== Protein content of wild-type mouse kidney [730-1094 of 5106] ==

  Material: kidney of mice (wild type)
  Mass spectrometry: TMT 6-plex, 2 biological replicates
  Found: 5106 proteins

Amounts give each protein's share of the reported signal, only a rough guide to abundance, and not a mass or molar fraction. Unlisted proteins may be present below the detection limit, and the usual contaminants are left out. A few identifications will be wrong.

  Prodh2 (Hydroxyproline dehydrogenase)	0.033%
  Blmh (Bleomycin hydrolase)	0.033%
  Folh1 (Glutamate carboxypeptidase 2)	0.033%
  Mpc1 (Mitochondrial pyruvate carrier 1)	0.033%
  Hacl1 (2-hydroxyacyl-CoA lyase 1)	0.032%
  Acy3 (N-acyl-aromatic-L-amino acid amidohydrolase (carboxylate-forming))	0.032%
  Pfkm (ATP-dependent 6-phosphofructokinase, muscle type)	0.032%
  Podxl (Podocalyxin)	0.032%
  Ugp2 (UTP--glucose-1-phosphate uridylyltransferase)	0.032%
  Comt (Catechol O-methyltransferase)	0.032%
  Ap3m1 (AP-3 complex subunit mu-1)	0.032%
  Dpp3 (Dipeptidyl peptidase 3)	0.032%
  Ptgr2 (Prostaglandin reductase 2)	0.032%
  Prxl2a (Peroxiredoxin-like 2A)	0.032%
  Cops2 (COP9 signalosome complex subunit 2)	0.032%
  Fahd1 (Oxaloacetate tautomerase FAHD1, mitochondrial)	0.032%
  Ldhd (Probable D-lactate dehydrogenase, mitochondrial)	0.032%
  Trim28 (Transcription intermediary factor 1-beta)	0.032%
  Pfkp (ATP-dependent 6-phosphofructokinase, platelet type)	0.032%
  H1-0 (Histone H1.0)	0.031%
  Caprin1 (Caprin-1)	0.031%
  C1qbp (Complement component 1 Q subcomponent-binding protein, mitochondrial)	0.031%
  Fundc2 (FUN14 domain-containing protein 2)	0.031%
  Rpl18a (Large ribosomal subunit protein eL20)	0.031%
  Srsf1 (Serine/arginine-rich splicing factor 1)	0.031%
  Plpbp (Pyridoxal phosphate homeostasis protein)	0.031%
  Copg1 (Coatomer subunit gamma-1)	0.031%
  Slc5a2 (Sodium/glucose cotransporter 2)	0.031%
  Xpo1 (Exportin-1)	0.031%
  Tardbp (TAR DNA-binding protein 43)	0.031%
  Naga (Alpha-N-acetylgalactosaminidase)	0.031%
  Asph (Aspartyl/asparaginyl beta-hydroxylase)	0.031%
  Crat (Carnitine O-acetyltransferase)	0.031%
  Sfxn1 (Sideroflexin-1)	0.031%
  Ttc38 (Tetratricopeptide repeat protein 38)	0.031%
  Hnrnpa1 (Heterogeneous nuclear ribonucleoprotein A1)	0.031%
  Psmb1 (Proteasome subunit beta type-1)	0.031%
  Get3 (ATPase GET3)	0.031%
  Ap1m1 (AP-1 complex subunit mu-1)	0.031%
  Tpt1 (Translationally-controlled tumor protein)	0.031%
  Acmsd (2-amino-3-carboxymuconate-6-semialdehyde decarboxylase)	0.031%
  Glrx3 (Glutaredoxin-3)	0.031%
  Rps12 (Small ribosomal subunit protein eS12)	0.031%
  Purb (Transcriptional regulator protein Pur-beta)	0.03%
  Gstt1 (Glutathione S-transferase theta-1)	0.03%
  Tomm70 (Mitochondrial import receptor subunit TOM70)	0.03%
  Krt8 (Keratin, type II cytoskeletal 8)	0.03%
  Psmd5 (26S proteasome non-ATPase regulatory subunit 5)	0.03%
  Txndc17 (Thioredoxin domain-containing protein 17)	0.03%
  Tsfm (Elongation factor Ts, mitochondrial)	0.03%
  Rplp2 (Large ribosomal subunit protein P2)	0.03%
  Ndufb4 (NADH dehydrogenase [ubiquinone] 1 beta subcomplex subunit 4)	0.03%
  Hpd (4-hydroxyphenylpyruvate dioxygenase)	0.03%
  Acox3 (Peroxisomal acyl-coenzyme A oxidase 3)	0.03%
  Csrp1 (Cysteine and glycine-rich protein 1)	0.03%
  Pyroxd2 (Pyridine nucleotide-disulfide oxidoreductase domain-containing protein 2)	0.03%
  Emc1 (ER membrane protein complex subunit 1)	0.03%
  Lrrc47 (Leucine-rich repeat-containing protein 47)	0.03%
  Arpc4 (Actin-related protein 2/3 complex subunit 4)	0.03%
  Rpl14 (Large ribosomal subunit protein eL14)	0.03%
  Slc22a2 (Solute carrier family 22 member 2)	0.03%
  Hagh (Hydroxyacylglutathione hydrolase, mitochondrial)	0.03%
  Rpl38 (Large ribosomal subunit protein eL38)	0.03%
  Adsl (Adenylosuccinate lyase)	0.03%
  Uqcrq (Cytochrome b-c1 complex subunit 8)	0.03%
  Gdi1 (Rab GDP dissociation inhibitor alpha)	0.03%
  Mtatp8 (ATP synthase F(0) complex subunit 8)	0.03%
  Slc25a15 (Mitochondrial ornithine transporter 1)	0.029%
  Psmc3 (26S proteasome regulatory subunit 6A)	0.029%
  Ube2m (NEDD8-conjugating enzyme Ubc12)	0.029%
  Plxnb2 (Plexin-B2)	0.029%
  Ywhah (14-3-3 protein eta)	0.029%
  Slc25a20 (Mitochondrial carnitine/acylcarnitine carrier protein)	0.029%
  Hsd17b10 (3-hydroxyacyl-CoA dehydrogenase type-2)	0.029%
  Npc2 (NPC intracellular cholesterol transporter 2)	0.029%
  Dnm1l (Dynamin-1-like protein)	0.029%
  Strap (Serine-threonine kinase receptor-associated protein)	0.029%
  Eif3l (Eukaryotic translation initiation factor 3 subunit L)	0.029%
  Rps24 (Small ribosomal subunit protein eS24)	0.029%
  Tubb4b (Tubulin beta-4B chain)	0.029%
  Psmc6 (26S proteasome regulatory subunit 10B)	0.029%
  Eif4g1 (Eukaryotic translation initiation factor 4 gamma 1)	0.029%
  Ppid (Peptidyl-prolyl cis-trans isomerase D)	0.029%
  Vps26a (Vacuolar protein sorting-associated protein 26A)	0.029%
  Dhfr (Dihydrofolate reductase)	0.029%
  Cyp51a1 (Lanosterol 14-alpha demethylase)	0.029%
  Acsf3 (Malonate--CoA ligase ACSF3, mitochondrial)	0.029%
  Pafah1b1 (Platelet-activating factor acetylhydrolase IB subunit beta)	0.029%
  Syne2 (Nesprin-2)	0.029%
  Gstp1 (Glutathione S-transferase P 1)	0.029%
  Pnpt1 (Polyribonucleotide nucleotidyltransferase 1, mitochondrial)	0.029%
  Rpl34 (Large ribosomal subunit protein eL34)	0.029%
  Myh10 (Myosin-10)	0.029%
  Psmc1 (26S proteasome regulatory subunit 4)	0.029%
  Phgdh (D-3-phosphoglycerate dehydrogenase)	0.029%
  Dab2 (Disabled homolog 2)	0.029%
  Scpep1 (Retinoid-inducible serine carboxypeptidase)	0.029%
  Ssb (Lupus La protein homolog)	0.028%
  Erap1 (Endoplasmic reticulum aminopeptidase 1)	0.028%
  Hpx (Hemopexin)	0.028%
  Qprt (Nicotinate-nucleotide pyrophosphorylase [carboxylating])	0.028%
  Tmed10 (Transmembrane emp24 domain-containing protein 10)	0.028%
  Ndufb11 (NADH dehydrogenase [ubiquinone] 1 beta subcomplex subunit 11, mitochondrial)	0.028%
  Lum (Lumican)	0.028%
  Anxa3 (Annexin A3)	0.028%
  Tm9sf3 (Transmembrane 9 superfamily member 3)	0.028%
  Cse1l (Exportin-2)	0.028%
  Tmod3 (Tropomodulin-3)	0.028%
  Inmt (Indolethylamine N-methyltransferase)	0.028%
  Mecr (Enoyl-[acyl-carrier-protein] reductase, mitochondrial)	0.028%
  Eif3h (Eukaryotic translation initiation factor 3 subunit H)	0.028%
  Cdh1 (Cadherin-1)	0.028%
  Ap3d1 (AP-3 complex subunit delta-1)	0.028%
  Stt3a (Dolichyl-diphosphooligosaccharide--protein glycosyltransferase subunit STT3A)	0.028%
  Mtch2 (Mitochondrial carrier homolog 2)	0.028%
  Adss2 (Adenylosuccinate synthetase isozyme 2)	0.028%
  Mlec (Malectin)	0.028%
  Tst (Thiosulfate sulfurtransferase)	0.027%
  Agps (Alkyldihydroxyacetonephosphate synthase, peroxisomal)	0.027%
  Cdc37 (Hsp90 co-chaperone Cdc37)	0.027%
  Cltb (Clathrin light chain B)	0.027%
  Ppp5c (Serine/threonine-protein phosphatase 5)	0.027%
  Rab1a (Ras-related protein Rab-1A)	0.027%
  Sars1 (Serine--tRNA ligase, cytoplasmic)	0.027%
  Ppcs (Phosphopantothenate--cysteine ligase)	0.027%
  Echdc2 (Enoyl-CoA hydratase domain-containing protein 2, mitochondrial)	0.027%
  Eif4e (Eukaryotic translation initiation factor 4E)	0.027%
  Impa1 (Inositol monophosphatase 1)	0.027%
  Cdc42bpb (Serine/threonine-protein kinase MRCK beta)	0.027%
  Txnrd1 (Thioredoxin reductase 1, cytoplasmic)	0.027%
  Dnaja3 (DnaJ homolog subfamily A member 3, mitochondrial)	0.027%
  Pcyox1 (Prenylcysteine oxidase 1)	0.027%
  Sec23b (Protein transport protein Sec23B)	0.027%
  Ddc (Aromatic-L-amino-acid decarboxylase)	0.027%
  Hspa12a (Heat shock 70 kDa protein 12A)	0.027%
  Arhgap1 (Rho GTPase-activating protein 1)	0.027%
  Tecr (Very-long-chain enoyl-CoA reductase)	0.027%
  Psma6 (Proteasome subunit alpha type-6)	0.027%
  Rps29 (Small ribosomal subunit protein uS14)	0.027%
  Smc1a (Structural maintenance of chromosomes protein 1A)	0.027%
  Serpinc1 (Antithrombin-III)	0.027%
  Cox6a1 (Cytochrome c oxidase subunit 6A1, mitochondrial)	0.027%
  Cpt1b (Carnitine O-palmitoyltransferase 1, muscle isoform)	0.026%
  Rab18 (Ras-related protein Rab-18)	0.026%
  Mvp (Major vault protein)	0.026%
  Timm44 (Mitochondrial import inner membrane translocase subunit TIM44)	0.026%
  Tmed4 (Transmembrane emp24 domain-containing protein 4)	0.026%
  Ewsr1 (RNA-binding protein EWS)	0.026%
  Man2a1 (Alpha-mannosidase 2)	0.026%
  Cltrn (Collectrin)	0.026%
  Krt7 (Keratin, type II cytoskeletal 7)	0.026%
  Cpox (Oxygen-dependent coproporphyrinogen-III oxidase, mitochondrial)	0.026%
  Igf2r (Cation-independent mannose-6-phosphate receptor)	0.026%
  Dnm2 (Dynamin-2)	0.026%
  Capn1 (Calpain-1 catalytic subunit)	0.026%
  Rpl21 (Large ribosomal subunit protein eL21)	0.026%
  Cbr4 (3-oxoacyl-[acyl-carrier-protein] reductase)	0.026%
  Pdcd6 (Programmed cell death protein 6)	0.026%
  Bcam (Basal cell adhesion molecule)	0.026%
  Psmb3 (Proteasome subunit beta type-3)	0.026%
  Mapre1 (Microtubule-associated protein RP/EB family member 1)	0.026%
  Rps6 (Small ribosomal subunit protein eS6)	0.026%
  Sec13 (Protein SEC13 homolog)	0.026%
  Echdc3 (Enoyl-CoA hydratase domain-containing protein 3, mitochondrial)	0.026%
  Cbr3 (Carbonyl reductase [NADPH] 3)	0.026%
  Ndufa7 (NADH dehydrogenase [ubiquinone] 1 alpha subcomplex subunit 7)	0.026%
  Gstt2 (Glutathione S-transferase theta-2)	0.025%
  Pitpna (Phosphatidylinositol transfer protein alpha isoform)	0.025%
  Gcat (2-amino-3-ketobutyrate coenzyme A ligase, mitochondrial)	0.025%
  Isoc1 (Isochorismatase domain-containing protein 1)	0.025%
  Cul3 (Cullin-3)	0.025%
  Acot2 (Acyl-coenzyme A thioesterase 2, mitochondrial)	0.025%
  Lbr (Delta(14)-sterol reductase LBR)	0.025%
  Tspan8 (Tetraspanin-8)	0.025%
  Skp1 (S-phase kinase-associated protein 1)	0.025%
  Matr3 (Matrin-3)	0.025%
  Tpp2 (Tripeptidyl-peptidase 2)	0.025%
  Ndufb3 (NADH dehydrogenase [ubiquinone] 1 beta subcomplex subunit 3)	0.025%
  Sae1 (SUMO-activating enzyme subunit 1)	0.025%
  Pgm3 (Phosphoacetylglucosamine mutase)	0.025%
  Metap1 (Methionine aminopeptidase 1)	0.025%
  Me3 (NADP-dependent malic enzyme, mitochondrial)	0.025%
  Mtx1 (Metaxin-1)	0.025%
  Eif5 (Eukaryotic translation initiation factor 5)	0.025%
  Ap3b1 (AP-3 complex subunit beta-1)	0.025%
  Khdrbs1 (KH domain-containing, RNA-binding, signal transduction-associated protein 1)	0.025%
  Ufc1 (Ubiquitin-fold modifier-conjugating enzyme 1)	0.025%
  Mtap (S-methyl-5'-thioadenosine phosphorylase)	0.025%
  Dglucy (D-glutamate cyclase, mitochondrial)	0.025%
  Baiap2 (BAR/IMD domain-containing adapter protein 2)	0.025%
  Gclm (Glutamate--cysteine ligase regulatory subunit)	0.025%
  Psmd8 (26S proteasome non-ATPase regulatory subunit 8)	0.025%
  Ranbp2 (E3 SUMO-protein ligase RanBP2)	0.025%
  Glb1 (Beta-galactosidase)	0.025%
  Kmo (Kynurenine 3-monooxygenase)	0.025%
  Glod5 (Glyoxalase domain-containing protein 5)	0.025%
  Tubb5 (Tubulin beta-5 chain)	0.025%
  Epb41l1 (Band 4.1-like protein 1)	0.025%
  Pdhx (Pyruvate dehydrogenase protein X component, mitochondrial)	0.024%
  Decr2 (Peroxisomal 2,4-dienoyl-CoA reductase [(3E)-enoyl-CoA-producing])	0.024%
  Echdc1 (Ethylmalonyl-CoA decarboxylase)	0.024%
  Ruvbl2 (RuvB-like 2)	0.024%
  Hsd17b12 (Very-long-chain 3-oxoacyl-CoA reductase)	0.024%
  Niban2 (Protein Niban 2)	0.024%
  Lars1 (Leucine--tRNA ligase, cytoplasmic)	0.024%
  Apoa1 (Apolipoprotein A-I)	0.024%
  Lars2 (Probable leucine--tRNA ligase, mitochondrial)	0.024%
  Tars1 (Threonine--tRNA ligase 1, cytoplasmic)	0.024%
  Rpl11 (Large ribosomal subunit protein uL5)	0.024%
  Twf1 (Twinfilin-1)	0.024%
  Myg1 (MYG1 exonuclease)	0.024%
  Eif4g2 (Eukaryotic translation initiation factor 4 gamma 2)	0.024%
  Mpi (Mannose-6-phosphate isomerase)	0.024%
  Eftud2 (116 kDa U5 small nuclear ribonucleoprotein component)	0.024%
  Atp13a1 (Endoplasmic reticulum transmembrane helix translocase)	0.024%
  Ndufs7 (NADH dehydrogenase [ubiquinone] iron-sulfur protein 7, mitochondrial)	0.024%
  Arpc5 (Actin-related protein 2/3 complex subunit 5)	0.024%
  Ilf3 (Interleukin enhancer-binding factor 3)	0.024%
  Csrp2 (Cysteine and glycine-rich protein 2)	0.024%
  Tjp1 (Tight junction protein 1)	0.024%
  Nup93 (Nuclear pore complex protein Nup93)	0.024%
  Prmt1 (Protein arginine N-methyltransferase 1)	0.024%
  Mrpl39 (Large ribosomal subunit protein mL39)	0.024%
  Maoa (Amine oxidase [flavin-containing] A)	0.024%
  Gas2 (Growth arrest-specific protein 2)	0.024%
  Dnajc3 (DnaJ homolog subfamily C member 3)	0.024%
  Rpl22 (Large ribosomal subunit protein eL22)	0.024%
  Agpat3 (1-acyl-sn-glycerol-3-phosphate acyltransferase gamma)	0.024%
  Stxbp2 (Syntaxin-binding protein 2)	0.023%
  Rab10 (Ras-related protein Rab-10)	0.023%
  Ndufa5 (NADH dehydrogenase [ubiquinone] 1 alpha subcomplex subunit 5)	0.023%
  Pmpca (Mitochondrial-processing peptidase subunit alpha)	0.023%
  Cops4 (COP9 signalosome complex subunit 4)	0.023%
  Vat1 (Synaptic vesicle membrane protein VAT-1 homolog)	0.023%
  Ckap4 (Cytoskeleton-associated protein 4)	0.023%
  Atl3 (Atlastin-3)	0.023%
  Txndc5 (Thioredoxin domain-containing protein 5)	0.023%
  Crot (Peroxisomal carnitine O-octanoyltransferase)	0.023%
  Uba2 (SUMO-activating enzyme subunit 2)	0.023%
  Alad (Delta-aminolevulinic acid dehydratase)	0.023%
  Nars1 (Asparagine--tRNA ligase, cytoplasmic)	0.023%
  Pon3 (Serum paraoxonase/lactonase 3)	0.023%
  Nadk2 (NAD kinase 2, mitochondrial)	0.023%
  Coq9 (Ubiquinone biosynthesis protein COQ9, mitochondrial)	0.023%
  Pbld1 (Phenazine biosynthesis-like domain-containing protein 1)	0.023%
  Eif4a2 (Eukaryotic initiation factor 4A-II)	0.023%
  Add3 (Gamma-adducin)	0.023%
  Wdr13 (WD repeat-containing protein 13)	0.023%
  Erp44 (Endoplasmic reticulum resident protein 44)	0.023%
  Abcc2 (ATP-binding cassette sub-family C member 2)	0.023%
  Dek (Protein DEK)	0.023%
  Cops6 (COP9 signalosome complex subunit 6)	0.023%
  Nfs1 (Cysteine desulfurase)	0.023%
  Aprt (Adenine phosphoribosyltransferase)	0.023%
  Hsd17b8 ((3R)-3-hydroxyacyl-CoA dehydrogenase)	0.023%
  Agk (Acylglycerol kinase, mitochondrial)	0.023%
  Pck2 (Phosphoenolpyruvate carboxykinase [GTP], mitochondrial)	0.023%
  Ptms (Parathymosin)	0.022%
  Psmb2 (Proteasome subunit beta type-2)	0.022%
  Gmps (GMP synthase [glutamine-hydrolyzing])	0.022%
  Lypla1 (Acyl-protein thioesterase 1)	0.022%
  Pafah2 (Platelet-activating factor acetylhydrolase 2, cytoplasmic)	0.022%
  Fkbp5 (Peptidyl-prolyl cis-trans isomerase FKBP5)	0.022%
  Gbe1 (1,4-alpha-glucan-branching enzyme)	0.022%
  Ahsa1 (Activator of 90 kDa heat shock protein ATPase homolog 1)	0.022%
  Rps26 (Small ribosomal subunit protein eS26)	0.022%
  Ecpas (Proteasome adapter and scaffold protein ECM29)	0.022%
  Tmed2 (Transmembrane emp24 domain-containing protein 2)	0.022%
  Farsa (Phenylalanine--tRNA ligase alpha subunit)	0.022%
  Mtch1 (Mitochondrial carrier homolog 1)	0.022%
  Slc22a12 (Solute carrier family 22 member 12)	0.022%
  Ndufa11 (NADH dehydrogenase [ubiquinone] 1 alpha subcomplex subunit 11)	0.022%
  Atox1 (Copper transport protein ATOX1)	0.022%
  Lmna (Prelamin-A/C)	0.022%
  Slc5a8 (Sodium-coupled monocarboxylate transporter 1)	0.022%
  Elavl1 (ELAV-like protein 1)	0.022%
  Sugct (Succinyl-CoA:glutarate CoA-transferase)	0.022%
  Vps13c (Intermembrane lipid transfer protein VPS13C)	0.022%
  Fhl1 (Four and a half LIM domains protein 1)	0.022%
  Manf (Mesencephalic astrocyte-derived neurotrophic factor)	0.022%
  Ddah2 (Putative hydrolase DDAH2)	0.022%
  Sf3b1 (Splicing factor 3B subunit 1)	0.022%
  Irgm1 (Immunity-related GTPase family M protein 1)	0.022%
  Dock1 (Dedicator of cytokinesis protein 1)	0.022%
  Mpst (3-mercaptopyruvate sulfurtransferase)	0.022%
  Ctnnd1 (Catenin delta-1)	0.022%
  Osbp (Oxysterol-binding protein 1)	0.022%
  Nqo2 (Ribosyldihydronicotinamide dehydrogenase [quinone])	0.022%
  Myof (Myoferlin)	0.022%
  Rpl29 (Large ribosomal subunit protein eL29)	0.022%
  Apool (MICOS complex subunit Mic27)	0.022%
  Pgrmc1 (Membrane-associated progesterone receptor component 1)	0.021%
  Sec23a (Protein transport protein Sec23A)	0.021%
  Naa15 (N-alpha-acetyltransferase 15, NatA auxiliary subunit)	0.021%
  Metap2 (Methionine aminopeptidase 2)	0.021%
  Myl12b (Myosin regulatory light chain 12B)	0.021%
  Rtn4ip1 (NAD(P)H oxidoreductase RTN4IP1, mitochondrial)	0.021%
  Capg (Macrophage-capping protein)	0.021%
  Abce1 (ATP-binding cassette sub-family E member 1)	0.021%
  Psmd7 (26S proteasome non-ATPase regulatory subunit 7)	0.021%
  Wars1 (Tryptophan--tRNA ligase, cytoplasmic)	0.021%
  Cyb5r1 (NADH-cytochrome b5 reductase 1)	0.021%
  Rpl26 (Large ribosomal subunit protein uL24)	0.021%
  Api5 (Apoptosis inhibitor 5)	0.021%
  Isyna1 (Inositol-3-phosphate synthase 1)	0.021%
  Itgav (Integrin alpha-V)	0.021%
  Sephs1 (Selenide, water dikinase 1)	0.021%
  Glo1 (Lactoylglutathione lyase)	0.021%
  Eps8l2 (Epidermal growth factor receptor kinase substrate 8-like protein 2)	0.021%
  Galk1 (Galactokinase)	0.021%
  Hprt1 (Hypoxanthine-guanine phosphoribosyltransferase)	0.021%
  Rpl27a (Large ribosomal subunit protein uL15)	0.021%
  Rps21 (Small ribosomal subunit protein eS21)	0.021%
  Ethe1 (Persulfide dioxygenase ETHE1, mitochondrial)	0.021%
  Nit1 (Deaminated glutathione amidase)	0.021%
  Hint2 (Adenosine 5'-monophosphoramidase HINT2)	0.021%
  Anxa1 (Annexin A1)	0.021%
  Sptbn1 (Spectrin beta chain, non-erythrocytic 1)	0.021%
  Ndufa2 (NADH dehydrogenase [ubiquinone] 1 alpha subcomplex subunit 2)	0.021%
  Ist1 (IST1 homolog)	0.021%
  RTRAF (RNA transcription, translation and transport factor protein)	0.021%
  Slc25a1 (Tricarboxylate transport protein, mitochondrial)	0.021%
  Rps17 (Small ribosomal subunit protein eS17)	0.021%
  Tmlhe (Trimethyllysine dioxygenase, mitochondrial)	0.021%
  Ndufb8 (NADH dehydrogenase [ubiquinone] 1 beta subcomplex subunit 8, mitochondrial)	0.021%
  Gtf2i (General transcription factor II-I)	0.021%
  Acin1 (Apoptotic chromatin condensation inducer in the nucleus)	0.021%
  Puf60 (Poly(U)-binding-splicing factor PUF60)	0.021%
  Mat2a (S-adenosylmethionine synthase isoform type-2)	0.021%
  Psma7 (Proteasome subunit alpha type-7)	0.021%
  Ankfy1 (Rabankyrin-5)	0.021%
  Pgm2 (Phosphopentomutase)	0.021%
  Nme1 (Nucleoside diphosphate kinase A)	0.02%
  Cope (Coatomer subunit epsilon)	0.02%
  Pip4k2c (Phosphatidylinositol 5-phosphate 4-kinase type-2 gamma)	0.02%
  Tm9sf2 (Transmembrane 9 superfamily member 2)	0.02%
  Tpm1 (Tropomyosin alpha-1 chain)	0.02%
  Ap1s1 (AP-1 complex subunit sigma-1A)	0.02%
  Cpne3 (Copine-3)	0.02%
  Nasp (Nuclear autoantigenic sperm protein)	0.02%
  Psat1 (Phosphoserine aminotransferase)	0.02%
  Dctn2 (Dynactin subunit 2)	0.02%
  Gart (Trifunctional purine biosynthetic protein adenosine-3)	0.02%
  Isoc2a (Isochorismatase domain-containing protein 2A)	0.02%
  Rad23b (UV excision repair protein RAD23 homolog B)	0.02%
  Osbpl8 (Oxysterol-binding protein-related protein 8)	0.02%
  Psme2 (Proteasome activator complex subunit 2)	0.02%
  Grb2 (Growth factor receptor-bound protein 2)	0.02%
  Psmc5 (26S proteasome regulatory subunit 8)	0.02%
  Cstb (Cystatin-B)	0.02%
  Apoo (MICOS complex subunit Mic26)	0.02%
  B2m (Beta-2-microglobulin)	0.02%
  Uqcr10 (Cytochrome b-c1 complex subunit 9)	0.02%
  Aspdh (Aspartate dehydrogenase domain-containing protein)	0.02%
  Coro1b (Coronin-1B)	0.02%
  Prkar2a (cAMP-dependent protein kinase type II-alpha regulatory subunit)	0.02%
  Cavin1 (Caveolae-associated protein 1)	0.02%
  Gimap4 (GTPase IMAP family member 4)	0.02%
  Hnrnpll (Heterogeneous nuclear ribonucleoprotein L-like)	0.02%
  Dazap1 (DAZ-associated protein 1)	0.02%
  Afg3l1 (Mitochondrial inner membrane m-AAA protease component AFG3L1)	0.02%
  Ranbp1 (Ran-specific GTPase-activating protein)	0.02%
  Ddx39b (Spliceosome RNA helicase Ddx39b)	0.02%
  Ahcyl2 (Putative adenosylhomocysteinase 3)	0.02%
  Ptk2b (Protein-tyrosine kinase 2-beta)	0.02%